**PBANKA_1209400 inner membrane complex sub-compartment protein 1 in Plasmodium berghei**

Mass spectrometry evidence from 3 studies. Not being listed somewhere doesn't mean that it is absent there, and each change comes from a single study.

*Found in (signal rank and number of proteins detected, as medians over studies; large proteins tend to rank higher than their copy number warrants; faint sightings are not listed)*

• zygotes: rank 440 of 1200 (1 study)
• schizonts: rank 540 of 1800 (1 study)
• salivary gland (Anopheles gambiae with Plasmodium berghei): rank 1400 of 3000 (1 study)

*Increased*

• salivary glands of adult female Anopheles gambiae mosquitoes; Plasmodium berghei infection vs uninfected: quantified only in P. berghei infected (n=3)